# Arabidopsis thaliana At3g25160, At3g25160 [Q5PNU5]

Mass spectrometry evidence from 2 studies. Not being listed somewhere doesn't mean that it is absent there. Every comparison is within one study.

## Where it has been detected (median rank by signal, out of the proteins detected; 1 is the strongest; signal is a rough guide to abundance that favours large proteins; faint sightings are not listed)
seed	no. 3300 of 7800 (1 study)

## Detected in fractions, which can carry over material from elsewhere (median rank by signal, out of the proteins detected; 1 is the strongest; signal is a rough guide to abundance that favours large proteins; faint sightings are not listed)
seed, polysomes	no. 1000 of 6400 (1 study)
seed, monosomes	no. 1400 of 6300 (1 study)

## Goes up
Cvi-0 vs Col-0, imbibed seeds, polysomal fraction, in seeds of Arabidopsis thaliana accession Cvi-0 vs seeds of Arabidopsis thaliana accession Col-0: 8.5x (n=3)

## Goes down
imbibed (48 h) vs after-ripened seeds, monosomal fraction, in seeds of Arabidopsis thaliana accession Col-0: 8.9x (n=3)
imbibed (48 h) vs after-ripened seeds, monosomal fraction, in seeds of Arabidopsis thaliana accession Cvi-0: 7.6x (n=3)